Title: Ubfd1 Ubiquitin domain-containing protein UBFD1 in Mus musculus [Q78JW9]

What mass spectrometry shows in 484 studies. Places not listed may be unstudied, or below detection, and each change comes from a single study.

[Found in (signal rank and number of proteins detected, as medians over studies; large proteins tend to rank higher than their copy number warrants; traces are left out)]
- oocytes and preimplantation embryos — rank 210 of 2600 (1 study)
- hematopoietic progenitor cells — rank 420 of 6600 (1 study)
- anterior presomitic mesoderm — rank 540 of 7500 (1 study)
- somites — rank 580 of 7500 (1 study)
- E0771 cells — rank 520 of 6000 (1 study)
- posterior presomitic mesoderm — rank 600 of 7400 (1 study)
- blood myeloid cells — rank 550 of 6000 (1 study)
- midbrain — rank 510 of 5100 (1 study)
- embryonic cerebral cortex — rank 640 of 6200 (2 studies, 310 to 980)
- full-grown oocytes — rank 470 of 3200 (2 studies, 380 to 560)
- mini-oocytes — rank 700 of 6000 (1 study)
- late 1-cell embryo — rank 680 of 5200 (2 studies, 660 to 710)
- late 2-cell embryo — rank 680 of 5200 (2 studies, 640 to 730)
- pancreatic beta cells — rank 490 of 2700 (2 studies, 440 to 550)
- cultured hippocampal neurons — rank 670 of 4400 (1 study)
- neuroblastoma tumor — rank 940 of 8200 (2 studies, 740 to 1100)
- cortical neurons — rank 750 of 5200 (8 studies, middle half 550 to 1500)
- MII oocytes — rank 750 of 5200 (3 studies, 560 to 760)
- germinal vesicle oocytes — rank 670 of 3800 (2 studies, 480 to 860)
- CGR8 cells — rank 900 of 6000 (1 study)
- pluripotent stem cells — rank 1000 of 7000 (1 study)
- embryo — rank 910 of 5400 (2 studies, 770 to 1000)
- intestine — rank 1100 of 7600 (3 studies, 1100 to 2100)
- spermatogonia — rank 970 of 5900 (2 studies, 820 to 1100)
- Pfa1 cells — rank 880 of 4100 (1 study)
- tenocytes — rank 1100 of 6200 (1 study)
- ventral tegmental area — rank 830 of 3200 (1 study)
- Hoxb8-FL cells — rank 740 of 2600 (1 study)
- lung adenocarcinoma cells — rank 1100 of 5500 (1 study)
- brainstem — rank 1000 of 5000 (2 studies, 720 to 1300)
- 1-cell embryo — rank 680 of 2000 (2 studies, 480 to 880)
- pancreatic islets — rank 1300 of 7200 (4 studies, 930 to 1800)
- cardiac outflow tract — rank 1200 of 6200 (1 study)
- head — rank 1200 of 5800 (1 study)
- Th17 cells — rank 1200 of 6000 (1 study)
- oocytes — rank 710 of 2000 (9 studies, middle half 450 to 790)
- 2-cell embryo — rank 690 of 1800 (2 studies, 520 to 860)
- morula — rank 920 of 3300 (3 studies, 210 to 950)
- peripheral nerve — rank 880 of 2900 (1 study)
- 4-cell embryo — rank 680 of 1700 (4 studies, 550 to 890)
- pancreas — rank 1400 of 7400 (2 studies, 1300 to 1600)
- 8-cell embryo — rank 720 of 1900 (4 studies, 560 to 920)
- neural progenitor cells — rank 1100 of 4600 (2 studies, 880 to 1400)
- Hepa 1-6 cells — rank 1300 of 6100 (2 studies, 1000 to 1600)
- skin fibroblasts — rank 1200 of 5400 (1 study)
- Neuro-2a cells — rank 1400 of 7200 (2 studies, 980 to 1900)
- lens — rank 960 of 3100 (2 studies, 930 to 1000)
- Paneth cells — rank 1200 of 4600 (1 study)
- Paneth cells (Mus musculus with Salmonella enterica) — rank 1200 of 4600 (1 study)
- ovary — rank 1500 of 6900 (2 studies, 1300 to 1600)
- spinal cord — rank 1000 of 3300 (3 studies, 760 to 2100)
- spermatocytes — rank 1500 of 7000 (1 study)
- cancer-associated fibroblasts — rank 1400 of 5500 (1 study)
- inhibitory forebrain neurons — rank 1100 of 3800 (1 study)
- cortical neurons (Mus musculus with West Nile virus) — rank 1300 of 4800 (1 study)
- podocytes — rank 1600 of 7400 (1 study)
- hippocampal neurons — rank 1600 of 7300 (2 studies, 1500 to 1800)
- blastocyst — rank 1300 of 4400 (3 studies, 1300 to 1900)
- muscle stem cells — rank 1500 of 5900 (2 studies, 850 to 2200)
- neural stem cells — rank 1300 of 4000 (3 studies, 1100 to 2700)
- reticulocytes — rank 880 of 1900 (1 study)
- blood plasma — rank 760 of 1400 (2 studies, 240 to 1300)
- embryo head — rank 1700 of 7400 (1 study)
- gastruloids — rank 1400 of 5000 (1 study)
- sciatic nerve — rank 1600 of 6400 (5 studies, 1100 to 2400)
- embryonic stem cells — rank 1500 of 5000 (25 studies, middle half 1100 to 1900)
- blood progenitor cells — rank 1900 of 8300 (1 study)
- peritoneal exudate cells — rank 1500 of 4700 (1 study)
- retinal progenitor cells — rank 1500 of 4700 (1 study)
- IMG microglial cells — rank 1900 of 7700 (2 studies, 1600 to 2200)
- thymus — rank 1900 of 7800 (3 studies, 1700 to 2100)
- metaphase II oocytes — rank 890 of 1600 (1 study)
- hypothalamus — rank 1700 of 6000 (7 studies, 990 to 2100)
- BMA3.1A7 cells — rank 1600 of 5500 (1 study)
- pancreatic epithelial cells — rank 1600 of 5400 (1 study)
- Ba/F3 cells — rank 1700 of 5700 (1 study)
- dorsal root ganglion — rank 2000 of 7900 (3 studies, 1700 to 2500)
- marginal zone B cells — rank 1600 of 4900 (1 study)
- mast cells — rank 1900 of 6600 (1 study)
- splenic marginal zone B cells — rank 1600 of 4900 (1 study)
- LLC cells — rank 1700 of 5500 (1 study)
- activated B cells — rank 2000 of 7800 (2 studies, 1900 to 2200)
- primary myoblasts — rank 1800 of 6000 (1 study)
- bone marrow — rank 2000 of 7600 (2 studies, 940 to 3100)
- BV-2 cells — rank 1900 of 6100 (4 studies, 1600 to 3000)
- skin — rank 1800 of 5500 (2 studies, 1400 to 2100)
- AML12 cells — rank 1800 of 5800 (2 studies, 1100 to 2600)
- cerebellum — rank 1800 of 5500 (9 studies, middle half 1600 to 2200)
- neocortex — rank 1700 of 5100 (1 study)
- jejunum — rank 2000 of 6700 (2 studies, 1600 to 2500)
- calvarial osteoblasts — rank 1700 of 4800 (1 study)
- kidney tubules — rank 1800 of 5600 (1 study)
- liver sinusoidal endothelial cells — rank 2000 of 6500 (1 study)
- renal proximal tubule cells — rank 1100 of 2000 (1 study)
- small intestine epithelium — rank 1800 of 4900 (1 study)
- primary neurons — rank 2500 of 9200 (1 study)
- testis — rank 2200 of 7200 (5 studies, 1200 to 2900)
- glomeruli — rank 2500 of 9700 (1 study)
- hepatoma cells — rank 2400 of 8600 (1 study)
- pancreatic cancer cells — rank 2200 of 7100 (1 study)
- cultured microglia — rank 2200 of 7000 (1 study)
- colon — rank 2400 of 8200 (4 studies, 1900 to 3700)
- pancreatic cancer organoids — rank 1900 of 5100 (1 study)
- embryonic fibroblasts — rank 2100 of 6400 (20 studies, middle half 1700 to 2400)
- lung fibroblasts — rank 2200 of 7100 (1 study)
- lung tumor — rank 2000 of 5500 (1 study)
- fibroblasts — rank 2100 of 6400 (2 studies, 2100 to 2200)
- primary hepatocytes — rank 1900 of 4900 (2 studies, 1500 to 2300)
- striatum — rank 2100 of 6100 (6 studies, 770 to 3400)
- spinal cord stem cell cultures — rank 1900 of 4900 (1 study)
- cortex — rank 2000 of 5400 (2 studies, 1200 to 2800)
- pre-B cells — rank 1500 of 3000 (2 studies, 960 to 2100)
- round spermatids — rank 2200 of 6100 (2 studies, 1600 to 2700)
- granulosa cells — rank 1600 of 3200 (1 study)
- NCU10K cells — rank 1700 of 3600 (1 study)
- brain — rank 2200 of 5800 (33 studies, middle half 1700 to 2800)
- NIH-3T3 cells — rank 2100 of 5700 (5 studies, 1200 to 2500)
- immortalized bone marrow-derived macrophages — rank 1900 of 4400 (3 studies, 1500 to 2200)
- lung — rank 2500 of 7500 (6 studies, 1600 to 5200)
- 3T3-L1 adipocytes — rank 1600 of 3000 (1 study)
- thalamus — rank 2700 of 8800 (1 study)
- MEF cells — rank 2100 of 5100 (1 study)
- gonadal white adipocytes — rank 2500 of 7600 (1 study)
- visceral adipose tissue — rank 2300 of 6300 (2 studies, 1300 to 3300)
- cytotoxic T cells — rank 2400 of 6600 (5 studies, 1400 to 4500)
- tail tendon — rank 1400 of 2300 (1 study)
- hepatocytes — rank 1800 of 3600 (4 studies, 1100 to 2900)
- B16-F10 cells — rank 2500 of 7400 (1 study)
- Hoxb8 progenitor cells — rank 2000 of 4800 (1 study)
- CD8+ T cells — rank 2400 of 6600 (13 studies, middle half 1900 to 3000)
- prefrontal cortex — rank 2200 of 5600 (4 studies, 1400 to 3100)
- mammary tumor cells — rank 1600 of 2800 (2 studies, 1500 to 1700)
- liver — rank 2300 of 5700 (54 studies, middle half 1800 to 2600)
- bEnd.3 cells — rank 2200 of 5300 (2 studies, 2100 to 2300)
- lymph node T cells — rank 2600 of 7000 (1 study)
- C2C12 cells — rank 2400 of 6100 (2 studies, 2000 to 2800)
- spinal cord neural stem cells — rank 2200 of 5400 (1 study)
- retina — rank 2400 of 5900 (6 studies, 1600 to 3100)
- intestinal organoids — rank 2300 of 5300 (2 studies, 1500 to 3000)
- small cell lung cancer cells — rank 2400 of 5700 (1 study)
- MH22a cells — rank 2500 of 6300 (1 study)
- splenic red pulp macrophages — rank 2500 of 6400 (1 study)
- AML cells — rank 2400 of 5600 (1 study)
- immortalized macrophages — rank 2200 of 4900 (1 study)
- cerebral cortex — rank 2400 of 5600 (12 studies, middle half 1700 to 3300)
- small intestine — rank 2500 of 6000 (2 studies, 1600 to 3400)
- hippocampus — rank 2400 of 5400 (22 studies, middle half 1600 to 2800)
- left ventricle — rank 2300 of 4900 (4 studies, 2000 to 2700)
- paw skin — rank 2700 of 6900 (2 studies, 2500 to 3000)
- astrocytes — rank 2700 of 6800 (2 studies, 2300 to 3100)
- kidney — rank 2600 of 6300 (14 studies, middle half 2100 to 3100)
- subcutaneous adipose tissue — rank 2600 of 6200 (2 studies, 1700 to 3500)
- spleen — rank 2800 of 7000 (10 studies, middle half 2500 to 3000)
- lens fiber cells — rank 1600 of 2300 (1 study)
- heart — rank 2300 of 4700 (14 studies, middle half 2000 to 2800)
- B16 cells — rank 2500 of 5600 (1 study)
- forebrain excitatory neurons — rank 2300 of 4700 (1 study)
- skeletal muscle — rank 2100 of 3700 (8 studies, middle half 1300 to 2500)
- soleus muscle — rank 2400 of 4900 (2 studies, 1700 to 3100)
- adipose tissue — rank 2800 of 6500 (1 study)
- diaphragm — rank 2700 of 6100 (1 study)
- brain endothelial cells — rank 3000 of 7200 (1 study)
- submandibular gland — rank 2100 of 3600 (1 study)
- right ventricle — rank 2500 of 4900 (3 studies, 2100 to 2900)
- prostate — rank 1900 of 3100 (2 studies, 1900 to 2000)
- bone marrow pro/pre-B cells — rank 2300 of 4200 (1 study)
- Th2 cells — rank 3000 of 7200 (2 studies, 2700 to 3200)
- left atrium — rank 2600 of 5300 (2 studies, 1900 to 3200)
- RAW264.7 cells — rank 2500 of 5100 (4 studies, 1900 to 3400)
- right atrium — rank 2600 of 5500 (2 studies, 1900 to 3400)
- preMegE bone marrow progenitors — rank 2300 of 4200 (1 study)
- corpus callosum — rank 2600 of 5100 (2 studies, 2000 to 3100)
- frontal cortex — rank 2600 of 5400 (2 studies, 2500 to 2800)
- ML-1 cells — rank 3000 of 7000 (1 study)
- bone marrow inflammatory monocytes — rank 3000 of 6700 (1 study)
- intestinal epithelial cells — rank 3100 of 7300 (1 study)
- microglia — rank 3000 of 6700 (6 studies, 950 to 4700)
- nucleus accumbens — rank 2700 of 5400 (1 study)
- natural killer cells — rank 2500 of 4600 (2 studies, 2300 to 2700)
- peritoneal macrophages — rank 3100 of 6800 (1 study)
- bone marrow-derived macrophages — rank 3000 of 6300 (6 studies, 2300 to 3500)
- J774A.1 cells — rank 2900 of 5900 (1 study)
- cortical cultures — rank 2500 of 4200 (1 study)
- MIN6 cells — rank 3500 of 8300 (1 study)
- CD4+ T cells — rank 3200 of 7100 (6 studies, 1900 to 3600)
- iKras PDAC cells — rank 2800 of 5100 (1 study)
- muscle-tendon junction — rank 2300 of 3400 (1 study)
- cortical cultures (Mus musculus with Human alphaherpesvirus 1) — rank 2500 of 4100 (1 study)
- lineage-negative bone marrow cells — rank 2500 of 4000 (1 study)
- peritoneal mast cells — rank 2700 of 4700 (1 study)
- sublingual gland — rank 2500 of 3900 (1 study)
- cortico-hippocampal neurons — rank 2500 of 4000 (1 study)
- epididymal white adipose tissue — rank 3000 of 5500 (4 studies, 2500 to 3700)
- stomach — rank 3500 of 7700 (3 studies, 1800 to 4000)
- ileum — rank 3200 of 6100 (1 study)
- γδT17 cells — rank 3200 of 6100 (1 study)
- back skin — rank 2400 of 3600 (1 study)
- circle of Willis — rank 2600 of 4000 (1 study)
- spleen B cells — rank 3200 of 5900 (2 studies, 2800 to 3500)
- MutuDC cells — rank 3300 of 6400 (1 study)
- femur — rank 3200 of 6200 (1 study)
- preCFU-E bone marrow progenitors — rank 2700 of 4400 (1 study)
- B cells — rank 3400 of 6800 (2 studies)
- heart left ventricle — rank 2900 of 5000 (3 studies, 1300 to 3200)
- NSC-34 cells — rank 3300 of 6300 (1 study)
- colon epithelial cells — rank 3200 of 5800 (4 studies, 3000 to 5000)
- gonadal adipose tissue — rank 3400 of 6400 (1 study)
- spinal cord macrophages — rank 3800 of 8400 (1 study)
- pelvis — rank 3300 of 6100 (1 study)
- subcutaneous white adipose tissue — rank 3300 of 6100 (3 studies, 1700 to 3600)
- colon (Mus musculus with Citrobacter rodentium) — rank 2900 of 4700 (1 study)
- forearm bone — rank 3400 of 6400 (1 study)
- large intestine — rank 3700 of 7300 (1 study)
- LM3 cells — rank 3300 of 5800 (1 study)
- pericytes — rank 3100 of 5000 (1 study)
- preosteoclasts — rank 3300 of 5600 (1 study)
- T cells — rank 3700 of 6800 (2 studies, 3400 to 3900)
- gastrocnemius muscle — rank 3100 of 4700 (2 studies, 2600 to 3700)
- distal colon — rank 3500 of 6000 (1 study)
- proximal colon — rank 3500 of 5900 (1 study)
- forebrain — rank 4100 of 7600 (1 study)
- brown adipose tissue — rank 3700 of 6000 (4 studies, 1500 to 4100)
- thoracic aorta — rank 4300 of 7900 (1 study)
- macrophages — rank 3700 of 5500 (2 studies, 3500 to 3800)
- N9 microglia — rank 4000 of 6300 (1 study)
- C2C12 myotubes — rank 3700 of 5400 (2 studies, 2600 to 4800)
- kidney glomerulus — rank 4800 of 8800 (1 study)
- cortical astrocytes — rank 4500 of 6500 (1 study)

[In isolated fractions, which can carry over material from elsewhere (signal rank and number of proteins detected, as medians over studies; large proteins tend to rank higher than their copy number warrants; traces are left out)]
- stem cells, chromatin — rank 910 of 4300 (1 study)
- frontal cortex, synaptosomes — rank 790 of 3000 (1 study)
- embryonic stem cells, chromatin — rank 1500 of 7900 (1 study)
- brain endothelial cells, extracellular vesicles — rank 1300 of 4900 (1 study)
- mesothelial cells, cytosol — rank 1200 of 4200 (1 study)
- cortical neuron neurites, neurites — rank 1300 of 4500 (1 study)
- C2C12 cells, cytoplasm — rank 1700 of 6900 (1 study)
- bone marrow, cytoplasm — rank 1800 of 7300 (1 study)
- hippocampus, cytosol — rank 1900 of 7800 (1 study)
- cerebral cortex, cytosol — rank 2100 of 8200 (1 study)

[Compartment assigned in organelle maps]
- cytoplasm — liver

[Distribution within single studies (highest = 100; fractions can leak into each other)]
- left ventricle 100, right ventricle 85, right atrium 38, left atrium 38
- BV-2 cells 100, cultured microglia 55, microglia 26
- brain 100, skeletal muscle 71, liver 70, bone marrow 64, down to lung 30
- dorsal spinal cord 100, sciatic nerve 77, dorsal root ganglion 42, paw skin 28
- fractions of neural stem cells: cytosol 100, whole 55, nucleus 12

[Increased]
- LPS and IL-4 (24 h) vs naive [CD19+ B cells sorted from lymph nodes of adult C57BL/6 mice]: 1.6x (n=3)
- anti-CD40 + IL-4 (40 h) vs naive [B cells purified from lymph nodes of adult C57BL/6 mice]: 1.6x (n=3)
- anti-IgM (40 h) vs naive [B cells purified from lymph nodes of adult C57BL/6 mice]: 1.6x (n=3)
- anti-IgM + anti-CD40 (40 h) vs naive [B cells purified from lymph nodes of adult C57BL/6 mice]: 1.7x (n=3)
- anti-IgM + anti-CD40 + IL-4 (40 h) vs naive [B cells purified from lymph nodes of adult C57BL/6 mice]: 1.6x (n=3)
- anti-IgM + IL-4 (40 h) vs naive [B cells purified from lymph nodes of adult C57BL/6 mice]: 1.8x (n=3)
- Rbm20 P635L knock-in vs wild type [NP-40 soluble fraction of left ventricles of 14-17 week old mice]: 1.4x (n=6)
- differentiated enterocyte-like state (Wnt inhibition with IWP-2) vs crypt-like state (Wnt stimulation with CHIR99021) [mini-gut organoids grown from mouse Lgr5+ intestinal stem cells in Matrigel]: 1.6x (n=3)
- differentiated (Wnt inhibition, IWP-2) vs crypt-like (Wnt stimulation, CHIR99021) [mini-gut organoids grown in Matrigel from mouse Lgr5+ intestinal stem cells]: 1.6x (n=3)
- hepatocyte-specific Atg7 knockout vs control [cytoplasmic fraction of livers from 3-month-old C57BL/6 mice]: 1.7x
- hepatocyte Atg7 knockout with p62 S351A vs control [cytoplasmic fraction of livers from 3-month-old C57BL/6 mice]: 1.6x
- Neisseria OMVs (50 µg/mL, 24 h) vs PBS [mouse macrophages in culture]: 1.6x (n=3)
- postnatal day 15 vs day 10 [oocytes isolated from mouse ovaries]: 1.5x (n=6)
- high-fat diet in low responders vs control diet [visceral white adipose tissue of adult male C57BL/6 mice]: 1.9x (n=6)

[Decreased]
- blastocyst vs full-grown oocyte [blastocysts from C57BL/6J female x PWK/PhJ male mice, cultured in vitro from 8-cell embryos vs full-grown oocytes of C57BL/6J female mice]: 2.1x (n=2)
- 4 weeks vs 1 week of age [brain of C57BL/6J mice]: 1.6x (n=9)
- CYLD-deficient vs wild-type, day 3 of reprogramming [mouse embryonic fibroblasts and early iPSC colonies during reprogramming with Yamanaka factors]: 2.4x (n=3)
- CYLD-deficient vs wild-type, day 4 of reprogramming [mouse embryonic fibroblasts and early iPSC colonies during reprogramming with Yamanaka factors]: 2.7x (n=3)
- day 4 neutrophils vs day 0 progenitors, control cells [neutrophils differentiated from mouse Hoxb8 cells for 4 days vs mouse Hoxb8 cell-derived progenitors, before differentiation]: 2x (n=3)
- transfected Kdo2-lipid A (1 ng/mL, 24 h) vs untreated [immortalized bone-marrow-derived macrophages from mice]: 1.6x (n=3)
- 4 weeks vs 1 week of age [kidney of C57BL/6J mice]: 1.7x (n=10)
- 4F mini-oocytes (day 21) vs in vivo fully grown oocytes [oocyte-like cells (mini-oocytes) induced in culture from mouse embryonic stem cells vs fully grown oocytes collected from ovaries of mice]: 2.4x (n=3)
- 8F mini-oocytes (day 21) vs in vivo fully grown oocytes [oocyte-like cells (mini-oocytes) induced in culture from mouse embryonic stem cells vs fully grown oocytes collected from ovaries of mice]: 2.6x (n=3)
- early diplotene vs late pachytene spermatocytes [sorted male germ cells from mouse testis]: 1.6x (n=3)

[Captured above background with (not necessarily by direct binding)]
- HA-IKZF1 wild-type pull-down vs control cells pull-down [anti-HA pull-downs from mouse B3 pre-B cells]: quantified only in IKZF1 wild type (n=3)
- TH-Cre;Rosa26-TurboID biotinylated-protein pull-down vs wild-type without TurboID [streptavidin pull-downs from brainstem of adult mice]: quantified only in TurboID mice (n=3)
- APEX2 labeling vs APEX2-negative control [streptavidin pull-downs from medial forebrain bundle of adult mice with APEX2 expressed in dopaminergic neurons]: quantified only in MFB APEX2 (n=4)
- APEX2 labeling vs APEX2-negative control [streptavidin pull-downs from striatum of adult mice with APEX2 expressed in dopaminergic neurons]: quantified only in Str APEX2 (n=4)
- Anxa1-Cre APEX2 pull-down vs Cre-negative control, Lrrk2 G2019S vehicle [streptavidin pull-downs of APEX2-biotinylated proteins from the striatum of adult mice with Anxa1-Cre-targeted dopamine axons]: 6.3x (n=3)
- APEX2 labeling vs APEX2-negative control [streptavidin pull-downs from ventral midbrain of adult mice with APEX2 expressed in dopaminergic neurons]: quantified only in VM APEX2 (n=4)

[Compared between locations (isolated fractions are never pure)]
- isolated brain endothelial cells vs full brain tissue [Mus musculus]: 3.4x lower (n=4)
- dorsal spinal cord vs dorsal root ganglia [Mus musculus]: 2.4x higher (n=6)
- left atrium vs left ventricle [heart tissue of mice]: 2.1x lower (n=3)
- nucleus vs whole cell input [mouse neural stem cells]: 4.6x lower (n=4)
- nucleus vs cytosol [mouse neural stem cells]: 8.2x lower (n=4)
- right atrium vs right ventricle [heart tissue of mice]: 2.1x lower (n=3)